== Trap1 (Heat shock protein 75 kDa mitochondrial), Mesocricetus auratus ==

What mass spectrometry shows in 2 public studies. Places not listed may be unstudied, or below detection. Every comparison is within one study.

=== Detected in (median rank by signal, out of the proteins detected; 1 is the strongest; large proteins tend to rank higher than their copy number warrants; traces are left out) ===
* BHK-21 cells | no. 280 of 7000 (1 study)
* inferior colliculus | no. 1100 of 5000 (1 study)

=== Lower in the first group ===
* 4 °C cold exposure vs 37 °C — hamster BHK-21 fibroblast cells — 1.5× (n=4)